DDO (DAO domain-containing protein) in Gallus gallus

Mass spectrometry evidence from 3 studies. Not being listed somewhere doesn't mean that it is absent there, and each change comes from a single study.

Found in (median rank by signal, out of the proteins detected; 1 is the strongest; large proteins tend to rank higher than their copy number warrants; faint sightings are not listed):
* liver  #3500 of 5300 (1 study)
* DT40 cells  #4000 of 6100 (1 study)

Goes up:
* day 15 vs day 1 of chondrogenic culture — chondrogenic micromass cultures from chicken embryonic limb bud chondroprogenitor cells — quantified only in Day 15 (n=3)
* day 6 vs day 1 of chondrogenic culture — chondrogenic micromass cultures from chicken embryonic limb bud chondroprogenitor cells — quantified only in Day 6 (n=3)